Title: Bacteroides thetaiotaomicron ATP-binding protein (BT_2388) [Q8A554]

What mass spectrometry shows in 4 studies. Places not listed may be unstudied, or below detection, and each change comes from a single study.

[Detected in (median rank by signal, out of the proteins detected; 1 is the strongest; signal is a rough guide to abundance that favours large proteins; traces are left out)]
• cultured cells (Bacteroides thetaiotaomicron with Agathobacter rectalis) — rank 140 of 2000 (1 study)
• cultured cells — rank 430 of 1900 (4 studies, 200 to 1400)

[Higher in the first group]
• egg-white protein vs glucose as sole carbon source — Bacteroides thetaiotaomicron VPI-5482 cultures in minimal medium — 2.3x (n=3)
• mucin vs glucose as sole carbon source — Bacteroides thetaiotaomicron VPI-5482 cultures in minimal medium — 2x (n=3)
• soy protein vs glucose as sole carbon source — Bacteroides thetaiotaomicron VPI-5482 cultures in minimal medium — 1.5x (n=3)
• egg-white protein vs yeast protein as sole carbon source — Bacteroides thetaiotaomicron VPI-5482 cultures in minimal medium — 3.6x (n=4)
• BT1221 (G6PDH) deletion vs wild type — whole cells of Bacteroides thetaiotaomicron VPI-5482 — 5.4x (n=6)
• rokA (glucokinase) deletion vs wild type — whole cells of Bacteroides thetaiotaomicron VPI-5482 — 2.6x (n=5)
• rokA deletion in ppGpp0 background vs ppGpp0 alone — whole cells of Bacteroides thetaiotaomicron VPI-5482 — 2.6x (n=6)

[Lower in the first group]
• ppGpp0 in rokA deletion vs rokA deletion alone — whole cells of Bacteroides thetaiotaomicron VPI-5482 — 2.3x (n=5)